## PC P-16:0_22:5

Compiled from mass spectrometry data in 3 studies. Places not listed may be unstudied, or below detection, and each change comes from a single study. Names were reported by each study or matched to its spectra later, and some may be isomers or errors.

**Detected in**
- U2OS cells (Homo sapiens)  1 study
- ear skin (Mus musculus)  1 study

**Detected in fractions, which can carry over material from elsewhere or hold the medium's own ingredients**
- skeletal muscle, mitochondria (Mus musculus)  1 study

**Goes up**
- ear skin of mice at 10 weeks of age; Spade vs wild type at 10 weeks: 1.9-fold (n=3)